== Sus scrofa CRELD2 protein disulfide-isomerase [F1RXR2] ==

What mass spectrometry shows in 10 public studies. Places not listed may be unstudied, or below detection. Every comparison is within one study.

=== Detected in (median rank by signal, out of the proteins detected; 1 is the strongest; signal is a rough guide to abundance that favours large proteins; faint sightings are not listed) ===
- pancreas: #300 of 6500 (2 studies, 240 to 360)
- granulosa cells: #450 of 4300 (1 study)
- liver: #1100 of 5600 (1 study)
- pancreatic ductal organoids: #2900 of 8300 (1 study)
- lung: #2700 of 6100 (1 study)
- lung: #2700 of 4600 (1 study)
- distal colon: #2200 of 3200 (1 study)
- cecum: #2400 of 3500 (1 study)
- endometrium: #3500 of 5100 (1 study)
- anterior pituitary cells: #4000 of 6400 (1 study)